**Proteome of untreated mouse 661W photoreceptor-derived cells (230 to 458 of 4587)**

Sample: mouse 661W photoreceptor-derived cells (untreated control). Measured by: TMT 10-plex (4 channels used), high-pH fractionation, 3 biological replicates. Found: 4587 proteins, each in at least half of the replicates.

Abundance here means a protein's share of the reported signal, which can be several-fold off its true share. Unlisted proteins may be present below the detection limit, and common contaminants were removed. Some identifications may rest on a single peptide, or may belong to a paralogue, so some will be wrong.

symbol,accession,name,amount (%)
Stmn1,P54227,Stathmin,0.084
Taldo1,Q93092,Transaldolase,0.084
Lta4h,P24527,Leukotriene A-4 hydrolase,0.084
Pcbp1,P60335,Poly(rC)-binding protein 1,0.083
Eif3a,P23116,Eukaryotic translation initiation factor 3 subunit A,0.083
Gstm1,P10649,Glutathione S-transferase Mu 1,0.083
Gpd2,Q64521,"Glycerol-3-phosphate dehydrogenase, mitochondrial",0.083
Ppid,Q9CR16,Peptidyl-prolyl cis-trans isomerase D,0.083
Fdps,Q920E5,Farnesyl pyrophosphate synthase,0.082
Smc4,Q8CG47,Structural maintenance of chromosomes protein 4,0.082
Pabpc1,P29341,Polyadenylate-binding protein 1,0.082
Stat1,A0A087WSP5,Signal transducer and activator of transcription,0.082
Nsf,P46460,Vesicle-fusing ATPase,0.082
Aimp1,P31230,Aminoacyl tRNA synthase complex-interacting multifunctional protein 1,0.082
Ipo9,Q91YE6,Importin-9,0.082
Myo18a,Q9JMH9,Unconventional myosin-XVIIIa,0.081
Gdi1,P50396,Rab GDP dissociation inhibitor alpha,0.081
Cad,B2RQC6,Multifunctional protein CAD,0.081
Aacs,Q9D2R0,Acetoacetyl-CoA synthetase,0.08
Csrp1,P97315,Cysteine and glycine-rich protein 1,0.08
Dars1,Q922B2,"Aspartate--tRNA ligase, cytoplasmic",0.079
Rpl10a,Q5XJF6,Ribosomal protein,0.079
Eea1,Q8BL66,Early endosome antigen 1,0.079
Fkbp4,P30416,Peptidyl-prolyl cis-trans isomerase FKBP4,0.079
Msh6,P54276,DNA mismatch repair protein Msh6,0.079
Serpinb1a,Q9D154,Leukocyte elastase inhibitor A,0.079
Ipo5,Q8BKC5,Importin-5,0.079
Atic,Q9CWJ9,Bifunctional purine biosynthesis protein ATIC,0.078
S100a6,P14069,Protein S100-A6,0.078
Ywhah,P68510,14-3-3 protein eta,0.078
Dnm2,P39054,Dynamin-2,0.078
Ap2b1,Q9DBG3,AP-2 complex subunit beta,0.078
Epb41l2,O70318,Band 4.1-like protein 2,0.077
Rpl3,P27659,Large ribosomal subunit protein uL3,0.076
Psmd1,Q3TXS7,26S proteasome non-ATPase regulatory subunit 1,0.076
Vps35,Q9EQH3,Vacuolar protein sorting-associated protein 35,0.076
Ap1b1,O35643,AP-1 complex subunit beta-1,0.076
Atp2a2,O55143,Sarcoplasmic/endoplasmic reticulum calcium ATPase 2,0.075
Nars1,Q8BP47,"Asparagine--tRNA ligase, cytoplasmic",0.075
G6pdx,Q00612,Glucose-6-phosphate 1-dehydrogenase X,0.075
Utrn,E9Q6R7,Utrophin,0.075
Ywhaq,P68254,14-3-3 protein theta,0.074
Usp5,P56399,Ubiquitin carboxyl-terminal hydrolase 5,0.074
Tnks1bp1,P58871,182 kDa tankyrase-1-binding protein,0.074
Huwe1,Q7TMY8,E3 ubiquitin-protein ligase HUWE1,0.074
Sec31a,Q3UPL0,Protein transport protein Sec31A,0.074
Ide,F6RPJ9,Insulin-degrading enzyme,0.074
Pa2g4,P50580,Proliferation-associated protein 2G4,0.074
Psma5,Q9Z2U1,Proteasome subunit alpha type-5,0.074
Tufm,Q8BFR5,"Elongation factor Tu, mitochondrial",0.074
Tpp2,Q64514,Tripeptidyl-peptidase 2,0.073
Itgav,P43406,Integrin alpha-V,0.073
Khsrp,Q3U0V1,Far upstream element-binding protein 2,0.073
Pak2,Q8CIN4,Serine/threonine-protein kinase PAK 2,0.073
Cdc37,Q61081,Hsp90 co-chaperone Cdc37,0.073
Ppib,P24369,Peptidyl-prolyl cis-trans isomerase B,0.072
Cttn,Q60598,Src substrate cortactin,0.072
Gart,Q64737,Trifunctional purine biosynthetic protein adenosine-3,0.072
Rps19,Q9CZX8,Small ribosomal subunit protein eS19,0.072
Samhd1,Q60710,Deoxynucleoside triphosphate triphosphohydrolase SAMHD1,0.072
Me1,P06801,NADP-dependent malic enzyme,0.072
Ezr,P26040,Ezrin,0.071
Ube2l3,P68037,Ubiquitin-conjugating enzyme E2 L3,0.071
Rpl7,P14148,Large ribosomal subunit protein uL30,0.071
Ecpas,Q6PDI5,Proteasome adapter and scaffold protein ECM29,0.071
Nedd4,P46935,E3 ubiquitin-protein ligase NEDD4,0.071
Rplp2,P99027,Large ribosomal subunit protein P2,0.07
Rps4x,P62702,Small ribosomal subunit protein eS4,0.07
Bcap31,Q61335,B-cell receptor-associated protein 31,0.07
Dnaja2,Q9QYJ0,DnaJ homolog subfamily A member 2,0.07
Oat,P29758,"Ornithine aminotransferase, mitochondrial",0.07
Map4,P27546,Microtubule-associated protein 4,0.07
Serpinb6b,O08804,NK13,0.07
Dhx15,O35286,ATP-dependent RNA helicase DHX15,0.07
Ywhag,P61982,14-3-3 protein gamma,0.069
Psmd11,Q8BG32,26S proteasome non-ATPase regulatory subunit 11,0.069
Cbr2,P08074,Carbonyl reductase [NADPH] 2,0.069
Capza2,P47754,F-actin-capping protein subunit alpha-2,0.068
Cspg4,Q8VHY0,Chondroitin sulfate proteoglycan 4,0.068
Ogdh,Q60597,2-oxoglutarate dehydrogenase complex component E1,0.068
Prmt1,Q9JIF0,Protein arginine N-methyltransferase 1,0.068
Birc6,O88738,Dual E2 ubiquitin-conjugating enzyme/E3 ubiquitin-protein ligase BIRC6,0.068
Eif3b,Q8JZQ9,Eukaryotic translation initiation factor 3 subunit B,0.068
Col3a1,P08121,Collagen alpha-1(III) chain,0.068
Rab1a,P62821,Ras-related protein Rab-1A,0.068
S100a4,P07091,Protein S100-A4,0.068
Got1,P05201,"Aspartate aminotransferase, cytoplasmic",0.068
Rpl5,P47962,Large ribosomal subunit protein uL18,0.068
Sae1,Q9R1T2,SUMO-activating enzyme subunit 1,0.067
Fh,P97807,"Fumarate hydratase, mitochondrial",0.067
Ctsd,P18242,Cathepsin D,0.067
Abce1,P61222,ATP-binding cassette sub-family E member 1,0.067
Prdx6,Q6GT24,Peroxiredoxin-6,0.067
Actr3,Q99JY9,Actin-related protein 3,0.067
Plin3,Q9DBG5,Perilipin-3,0.066
Cul4b,A2A432,Cullin-4B,0.066
Sh3gl1,Q62419,Endophilin-A2,0.066
Sucla2,Q9Z2I9,"Succinate--CoA ligase [ADP-forming] subunit beta, mitochondrial",0.066
Rpl6,P47911,Large ribosomal subunit protein eL6,0.066
Esd,Q9R0P3,S-formylglutathione hydrolase,0.066
Rps8,P62242,Small ribosomal subunit protein eS8,0.066
Sh3bgrl,Q9JJU8,Adapter Sh3bgrl,0.066
Marcks,P26645,Myristoylated alanine-rich C-kinase substrate,0.065
Akr1b1,P45376,Aldo-keto reductase family 1 member B1,0.065
Sf3b3,Q921M3,Splicing factor 3B subunit 3,0.065
Trim28,Q62318,Transcription intermediary factor 1-beta,0.064
Hmgb2,P30681,High mobility group protein B2,0.064
Capn2,O08529,Calpain-2 catalytic subunit,0.064
Ddx19a,Q61655,ATP-dependent RNA helicase DDX19A,0.064
Rab14,Q91V41,Ras-related protein Rab-14,0.064
Acot9,Q9R0X4,"Acyl-coenzyme A thioesterase 9, mitochondrial",0.063
Uba2,Q9Z1F9,SUMO-activating enzyme subunit 2,0.063
Psmc1,P62192,26S proteasome regulatory subunit 4,0.063
Gm20425,E9Q035,Uncharacterized protein,0.063
Pacsin2,Q9WVE8,Protein kinase C and casein kinase substrate in neurons protein 2,0.063
Rps3a,P97351,Small ribosomal subunit protein eS1,0.063
Ehd2,Q8BH64,EH domain-containing protein 2,0.063
Sars1,P26638,"Serine--tRNA ligase, cytoplasmic",0.062
Rad23b,P54728,UV excision repair protein RAD23 homolog B,0.062
Etfa,Q99LC5,"Electron transfer flavoprotein subunit alpha, mitochondrial",0.062
Usp9x,P70398,Ubiquitin carboxyl-terminal hydrolase 9X,0.062
Tfg,Q9Z1A1,TFG protein,0.062
Psmd13,Q9WVJ2,26S proteasome non-ATPase regulatory subunit 13,0.062
Gmps,Q3THK7,GMP synthase [glutamine-hydrolyzing],0.062
Rpl23,P62830,Large ribosomal subunit protein uL14,0.062
Gfpt1,P47856,Glutamine--fructose-6-phosphate aminotransferase [isomerizing] 1,0.062
Aifm1,Q9Z0X1,"Apoptosis-inducing factor 1, mitochondrial",0.062
Trap1,Q9CQN1,"Heat shock protein 75 kDa, mitochondrial",0.061
Ppp2r5d,Q91V89,Serine/threonine-protein phosphatase 2A 56 kDa regulatory subunit,0.061
Capg,Q99LB4,"Capping protein (Actin filament), gelsolin-like",0.061
Akr1a1,Q9JII6,Aldo-keto reductase family 1 member A1,0.061
Hk1,P17710,Hexokinase-1,0.061
Col1a1,P11087,Collagen alpha-1(I) chain,0.061
Dctn2,Q99KJ8,Dynactin subunit 2,0.061
Por,P37040,NADPH--cytochrome P450 reductase,0.061
Uba6,Q8C7R4,Ubiquitin-like modifier-activating enzyme 6,0.061
Pdhb,Q9D051,"Pyruvate dehydrogenase E1 component subunit beta, mitochondrial",0.061
Ckap5,A2AGT5,Cytoskeleton-associated protein 5,0.061
Rpa1,Q8VEE4,Replication protein A 70 kDa DNA-binding subunit,0.06
Ephx1,Q9D379,Epoxide hydrolase 1,0.06
Prkar1a,Q9DBC7,cAMP-dependent protein kinase type I-alpha regulatory subunit,0.06
Vat1,Q62465,Synaptic vesicle membrane protein VAT-1 homolog,0.06
Strap,Q9Z1Z2,Serine-threonine kinase receptor-associated protein,0.06
Uap1l1,Q3TW96,UDP-N-acetylhexosamine pyrophosphorylase-like protein 1,0.06
Ddx1,Q91VR5,ATP-dependent RNA helicase DDX1,0.06
Eef1d,A0A0R4J1E2,Elongation factor 1-delta,0.06
Ptma,P26350,Prothymosin alpha,0.059
Ak2,Q9WTP6,"Adenylate kinase 2, mitochondrial",0.059
Impdh2,P24547,Inosine-5'-monophosphate dehydrogenase 2,0.059
Psmc5,P62196,26S proteasome regulatory subunit 8,0.059
Adss2,P46664,Adenylosuccinate synthetase isozyme 2,0.059
Nrdc,Q8BHG1,Nardilysin,0.059
Eif5a,P63242,Eukaryotic translation initiation factor 5A-1,0.059
Ugp2,Q91ZJ5,UTP--glucose-1-phosphate uridylyltransferase,0.059
Rps16,P14131,Small ribosomal subunit protein uS9,0.059
Mapk1,P63085,Mitogen-activated protein kinase 1,0.059
Dstn,Q9R0P5,Destrin,0.059
Hmgcs1,Q8JZK9,"Hydroxymethylglutaryl-CoA synthase, cytoplasmic",0.058
Acadl,P51174,"Long-chain specific acyl-CoA dehydrogenase, mitochondrial",0.058
Psmc6,P62334,26S proteasome regulatory subunit 10B,0.058
Rdx,P26043,Radixin,0.058
Naca,P70670,"Nascent polypeptide-associated complex subunit alpha, muscle-specific form",0.058
Erp29,P57759,Endoplasmic reticulum resident protein 29,0.058
Bzw1,Q9CQC6,eIF5-mimic protein 2,0.058
Anxa2,P07356,Annexin A2,0.057
Tuba4a,P68368,Tubulin alpha-4A chain,0.057
Eif3l,Q8QZY1,Eukaryotic translation initiation factor 3 subunit L,0.057
Rps6ka3,P18654,Ribosomal protein S6 kinase alpha-3,0.057
Lnpep,Q8C129,Leucyl-cystinyl aminopeptidase,0.057
Thop1,A0A0R4IZY0,Thimet oligopeptidase,0.057
Cops4,O88544,COP9 signalosome complex subunit 4,0.057
Nans,Q99J77,N-acetylneuraminate-9-phosphate synthase,0.057
Slc25a3,Q8VEM8,Solute carrier family 25 member 3,0.057
Fkbp10,Q61576,Peptidyl-prolyl cis-trans isomerase FKBP10,0.056
Nampt,Q99KQ4,Nicotinamide phosphoribosyltransferase,0.056
Dpp3,Q99KK7,Dipeptidyl peptidase 3,0.056
Rps11,P62281,Small ribosomal subunit protein uS17,0.056
Etfb,Q9DCW4,Electron transfer flavoprotein subunit beta,0.056
Dld,O08749,"Dihydrolipoyl dehydrogenase, mitochondrial",0.056
Ssb,P32067,Lupus La protein homolog,0.056
Psmd6,Q99JI4,26S proteasome non-ATPase regulatory subunit 6,0.056
Cul3,Q9JLV5,Cullin-3,0.056
Arcn1,Q5XJY5,Coatomer subunit delta,0.055
Rpl17,Q9CPR4,Large ribosomal subunit protein uL22,0.055
Map2,P20357,Microtubule-associated protein 2,0.055
Etf1,Q8BWY3,Eukaryotic peptide chain release factor subunit 1,0.055
Hnrnpa2b1,O88569,Heterogeneous nuclear ribonucleoproteins A2/B1,0.055
Rtn4,Q99P72,Reticulon-4,0.055
Pfkm,P47857,"ATP-dependent 6-phosphofructokinase, muscle type",0.055
Cdk1,P11440,Cyclin-dependent kinase 1,0.055
Cyfip1,Q7TMB8,Cytoplasmic FMR1-interacting protein 1,0.054
Ehd4,Q9EQP2,EH domain-containing protein 4,0.054
Cacybp,Q9CXW3,Calcyclin-binding protein,0.054
Rab11b,P46638,Ras-related protein Rab-11B,0.054
Rangap1,P46061,Ran GTPase-activating protein 1,0.053
Prkcsh,O08795,Glucosidase 2 subunit beta,0.053
Rtcb,Q99LF4,RNA-splicing ligase RtcB homolog,0.053
Clip1,Q922J3,CAP-Gly domain-containing linker protein 1,0.053
Nnt,Q61941,"NAD(P) transhydrogenase, mitochondrial",0.053
Pcbp2,Q61990,Poly(rC)-binding protein 2,0.052
Dock7,Q8R1A4,Dedicator of cytokinesis protein 7,0.052
Rpl7a,P12970,Large ribosomal subunit protein eL8,0.052
Vwa5a,Q99KC8,von Willebrand factor A domain-containing protein 5A,0.052
Ptms,Q9D0J8,Parathymosin,0.052
Dnajc9,Q91WN1,DnaJ homolog subfamily C member 9,0.052
Hspa4l,P48722,Heat shock 70 kDa protein 4L,0.052
Rps25,P62852,Small ribosomal subunit protein eS25,0.052
Anxa6,F8WIT2,Annexin,0.052
Mapre1,Q61166,Microtubule-associated protein RP/EB family member 1,0.051
Acat1,Q8QZT1,"Acetyl-CoA acetyltransferase, mitochondrial",0.051
Capn1,O35350,Calpain-1 catalytic subunit,0.051
Rpsa,P14206,Small ribosomal subunit protein uS2,0.051
Hdgf,P51859,Hepatoma-derived growth factor,0.051
Usp14,Q9JMA1,Ubiquitin carboxyl-terminal hydrolase 14,0.051
Rps6,P62754,Small ribosomal subunit protein eS6,0.051
Ctps1,P70698,CTP synthase 1,0.051
Rpl13a,P19253,Large ribosomal subunit protein uL13,0.051
Adh5,P28474,Alcohol dehydrogenase class-3,0.05
Rpn2,Q9DBG6,Dolichyl-diphosphooligosaccharide--protein glycosyltransferase subunit 2,0.05
Rpl23a,P62751,Large ribosomal subunit protein uL23,0.05
Spr,Q64105,Sepiapterin reductase,0.05
Palld,Q9ET54,Palladin,0.05
Pafah1b1,P63005,Platelet-activating factor acetylhydrolase IB subunit beta,0.05
Snx1,Q9WV80,Sorting nexin-1,0.05
Nckap1,P28660,Nck-associated protein 1,0.05
Rab2a,P53994,Ras-related protein Rab-2A,0.05
Ddx5,Q61656,Probable ATP-dependent RNA helicase DDX5,0.05
Psma3,O70435,Proteasome subunit alpha type-3,0.05
Cul5,Q9D5V5,Cullin-5,0.049